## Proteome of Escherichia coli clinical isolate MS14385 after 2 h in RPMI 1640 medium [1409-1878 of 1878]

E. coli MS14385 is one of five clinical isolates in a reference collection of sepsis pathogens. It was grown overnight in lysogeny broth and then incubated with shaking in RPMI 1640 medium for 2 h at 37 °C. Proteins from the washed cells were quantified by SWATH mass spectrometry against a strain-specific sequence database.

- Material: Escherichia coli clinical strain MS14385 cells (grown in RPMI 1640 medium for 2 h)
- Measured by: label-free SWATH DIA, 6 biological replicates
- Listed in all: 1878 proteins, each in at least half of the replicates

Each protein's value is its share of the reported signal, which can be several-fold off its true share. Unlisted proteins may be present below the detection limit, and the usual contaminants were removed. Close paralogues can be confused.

rank	symbol	abundance (ppm)
1409	yieH	32
1410	pxpB	32
1411	feoB	32
1412	rbbA	32
1413	fabY	32
1414	cysM	32
1415	ydhV	32
1416	ygeR	31
1417	ccdA	31
1418	glgX	31
1419	ygeX	31
1420	yfiH	31
1421	ispA	31
1422	ftsK	31
1423	rna	31
1424	allE	31
1425	entB	31
1426	tesA	30
1427	recC	30
1428	nupC	30
1429	pitA	30
1430	panE	30
1431	hypD	30
1432	yphG	29
1433	ftsX	29
1434	yqeA	29
1435	panZ	29
1436	priA	29
1437	rsd	29
1438	yaiL	29
1439	nlpA	29
1440	hlyE	29
1441	ybhP	29
1442	lolC	29
1443	mgsA	29
1444	nirD	29
1445	nfrA	29
1446	tsaC	29
1447	yjhH	29
1448	alsB	28
1449	dxr	28
1450	ppiC	28
1451	hda	28
1452	lrhA	28
1453	dppF	28
1454	cpxP	28
1455	rnpA	28
1456	ycgM	28
1457	hyuA	28
1458	waaG	28
1459	yqjE	28
1460	yhhW	27
1461	traK	27
1462	zraP	27
1463	yheO	27
1464	ybcJ	27
1465	btuR	27
1466	tusA	27
1467	cydC	27
1468	ldcA	27
1469	moaC	27
1470	yqeB	27
1471	ybbP	27
1472	treR	27
1473	tatB	26
1474	yejM	26
1475	uvrC	26
1476	srkA	26
1477	yihI	26
1478	ycjF	26
1479	waaQ	26
1480	sdaB	26
1481	yedK	26
1482	tcyN	26
1483	zur	26
1484	pbpG	25
1485	yhdE	25
1486	dppD	25
1487	feoA	25
1488	yjgM	25
1489	ung	25
1490	proP	25
1491	ynjA	25
1492	fdnH	25
1493	metC	25
1494	nudC	25
1495	lipB	25
1496	mukF	24
1497	mscM	24
1498	dsbE	24
1499	trmH	24
1500	pncC	24
1501	ybdG	24
1502	yafV	24
1503	hyaD	24
1504	flu	24
1505	deoR	24
1506	ybeM	24
1507	cdh	24
1508	nrdG	24
1509	sgcA	24
1510	aroL	24
1511	rcsD	24
1512	ybbO	23
1513	nudF	23
1514	tatD	23
1515	pdeB	23
1516	gntK	23
1517	amiD	23
1518	yhaJ	23
1519	rluC	23
1520	ybgA	23
1521	yafC	23
1522	rcsC	23
1523	dicA	23
1524	gppA	22
1525	astD	22
1526	djlA	22
1527	yeiG	22
1528	iclR	22
1529	glpR	22
1530	lysA	22
1531	csiE	22
1532	dnaE	22
1533	creD	22
1534	rseP	22
1535	rdsA	22
1536	cohE	22
1537	torR	22
1538	ydfK	21
1539	holD	21
1540	bioH	21
1541	yegS	21
1542	fadD	21
1543	narJ	21
1544	rffH	21
1545	amiC	21
1546	menI	21
1547	sbmC	21
1548	fadH	21
1549	frmR	21
1550	epmA	21
1551	ccmE	21
1552	moeB	21
1553	asnC	21
1554	folK	21
1555	rseA	21
1556	yqjI	20
1557	bcsZ	20
1558	cspG	20
1559	ulaD	20
1560	yeiR	20
1561	dusA	20
1562	crl	20
1563	hyaF	20
1564	ubiX	20
1565	trmA	20
1566	tsaB	20
1567	dgcQ	20
1568	betA	20
1569	araB	20
1570	waaC	20
1571	yejA	20
1572	cspD	20
1573	pspB	20
1574	pal	20
1575	rspR	20
1576	rpoS	20
1577	hemG	19
1578	ratB	19
1579	elyC	19
1580	yjiL	19
1581	ybjD	19
1582	nfi	19
1583	pflC	19
1584	yiiQ	19
1585	grxA	19
1586	cspI	19
1587	lasT	19
1588	folX	19
1589	tdk	19
1590	mgtA	19
1591	pabB	19
1592	ybjI	19
1593	lolE	19
1594	mtfA	19
1595	fkpB	19
1596	sapD	19
1597	yjiN	18
1598	yciT	18
1599	ompF	18
1600	fdhF	18
1601	ilvG	18
1602	sad	18
1603	rnd	18
1604	mazF	18
1605	cytR	18
1606	mdoB	18
1607	slyX	18
1608	alr	18
1609	guaD	18
1610	rlmA	18
1611	cysN	18
1612	pspF	18
1613	cobT	18
1614	yfhG	17
1615	rpiR	17
1616	rsmF	17
1617	nuoL	17
1618	yqjK	17
1619	ynfB	17
1620	btsT	17
1621	recG	17
1622	zapE	17
1623	phrB	17
1624	yqcA	17
1625	argR	17
1626	tyrA	17
1627	ycaN	17
1628	secG	17
1629	ybdK	17
1630	cadC	17
1631	exbB	17
1632	kdpD	16
1633	metAS	16
1634	dgcP	16
1635	wecF	16
1636	csqR	16
1637	ybjS	16
1638	lptF	16
1639	adeP	16
1640	nikR	16
1641	holE	16
1642	gspG	16
1643	tolR	16
1644	yafJ	16
1645	ytfB	16
1646	azoR	16
1647	pldA	16
1648	tus	15
1649	ybdF	15
1650	mscL	15
1651	traV	15
1652	rimK	15
1653	yjbB	15
1654	yrfF	15
1655	kdpE	15
1656	nfo	15
1657	acrD	15
1658	speC	15
1659	glnL	15
1660	rimJ	15
1661	ccmH	15
1662	rlmH	15
1663	mdtA	15
1664	metB	15
1665	hexR	15
1666	lpxT	15
1667	yodD	14
1668	yecJ	14
1669	yqjC	14
1670	truA	14
1671	ycjG	14
1672	ravA	14
1673	yjbD	14
1674	pabC	14
1675	qseB	14
1676	ydbH	14
1677	ygaC	14
1678	yibF	14
1679	ccp	14
1680	ybhA	14
1681	tatE	14
1682	dtd	14
1683	fhuC	14
1684	yehS	14
1685	yjcE	14
1686	hybD	14
1687	thiB	14
1688	dcm	14
1689	yggU	14
1690	glpG	14
1691	dnaG	14
1692	ggaR	14
1693	chbB	13
1694	frmB	13
1695	narX	13
1696	atoC	13
1697	smrB	13
1698	pdxY	13
1699	lapA	13
1700	yiaJ	13
1701	yfjD	13
1702	gltL	13
1703	dacB	13
1704	traB	13
1705	hflD	13
1706	fieF	13
1707	wecG	13
1708	ebgR	13
1709	ilvB	13
1710	envZ	13
1711	uxuR	13
1712	yieP	13
1713	prlF	13
1714	yhbW	13
1715	dnaA	12
1716	yqgF	12
1717	glsA2	12
1718	lacI	12
1719	srlD	12
1720	rfaH	12
1721	mraZ	12
1722	yciH	12
1723	yccF	12
1724	yfaZ	12
1725	yajI	12
1726	glrR	12
1727	yaiW	12
1728	intB	12
1729	tusB	12
1730	hfq	12
1731	rpmE	12
1732	pxpA	12
1733	mltA	12
1734	ygaP	12
1735	hdfR	11
1736	znuC	11
1737	nuoK	11
1738	yeaE	11
1739	ampE	11
1740	ampC	11
1741	barA	11
1742	cysA	11
1743	mobA	11
1744	rffG	11
1745	yfeW	11
1746	fruK	11
1747	ulaC	10
1748	ydjY	10
1749	pdeA	10
1750	ptsA	10
1751	eptA	10
1752	glxK	10
1753	mltG	9.9
1754	paeA	9.9
1755	emtA	9.8
1756	astA	9.8
1757	ugpC	9.8
1758	betT	9.8
1759	arnC	9.7
1760	argB	9.6
1761	lgt	9.6
1762	yoaE	9.5
1763	napC	9.4
1764	rluA	9.4
1765	yhhM	9.3
1766	ycgB	9
1767	dnaC	9
1768	phoR	9
1769	rihC	8.9
1770	acpS	8.9
1771	ybaP	8.9
1772	syd	8.9
1773	ispU	8.7
1774	thpR	8.6
1775	ypfG	8.6
1776	nrfB	8.6
1777	ybfE	8.6
1778	fiu	8.6
1779	radD	8.5
1780	rsxG	8.5
1781	rlmF	8.5
1782	yejF	8.5
1783	baeS	8.5
1784	bcsE	8.5
1785	agaV	8.4
1786	rnt	8.4
1787	ypeA	8.4
1788	mrdA	8.4
1789	lptC	8.3
1790	ubiU	8.3
1791	caiB	8.3
1792	yfbR	8.2
1793	ilvI	8.1
1794	fdhD	8
1795	btsR	8
1796	hemA	7.9
1797	envC	7.9
1798	astB	7.9
1799	hemW	7.7
1800	fliC	7.6
1801	lpxK	7.5
1802	allA	7.5
1803	hrpB	7.4
1804	xynR	7.4
1805	leuD	7.3
1806	rep	7.3
1807	pncA	7.3
1808	phoQ	7.3
1809	yegV	7.2
1810	treF	7.2
1811	yoaA	7.2
1812	yfhH	7.1
1813	greB	7.1
1814	nei	7.1
1815	ydcJ	7.1
1816	recD	7
1817	cyaA	7
1818	yghJ	7
1819	bcsG	6.9
1820	ddpA	6.9
1821	yigA	6.6
1822	nhoA	6.6
1823	yafD	6.6
1824	yaiI	6.5
1825	mazG	6.5
1826	mntR	6.5
1827	lapB	6.4
1828	xylA	6.3
1829	yidQ	6.3
1830	pdeK	6.3
1831	basS	6.1
1832	ycfJ	6.1
1833	yagE	6.1
1834	yoaF	6
1835	cycA	5.9
1836	rstA	5.9
1837	nrfC	5.9
1838	yiaG	5.9
1839	clcA	5.8
1840	yedI	5.7
1841	coaE	5.4
1842	argI	5.4
1843	ygdG	5.3
1844	lpxL	5.2
1845	uidR	5.1
1846	malZ	5.1
1847	eutB	5
1848	ascG	4.9
1849	ybiA	4.9
1850	bcsQ	4.9
1851	evgS	4.9
1852	pqqU	4.8
1853	caiA	4.7
1854	bioA	4.6
1855	idnO	4.6
1856	dcuR	4.6
1857	csrD	4.4
1858	nth	4.4
1859	ygfA	4.4
1860	metF	4.2
1861	allB	4.2
1862	dbpA	4.1
1863	gspD	3.8
1864	yddB	3.8
1865	kefG	3.8
1866	entA	3.8
1867	holB	3.7
1868	fixB	3.1
1869	helD	3.1
1870	mnmC	3
1871	yehX	2.8
1872	cstA	2.8
1873	dmsD	2.1
1874	ydfJ	2
1875	psiF	2
1876	qseC	2
1877	ulaF	1.7
1878	rsxC	1.7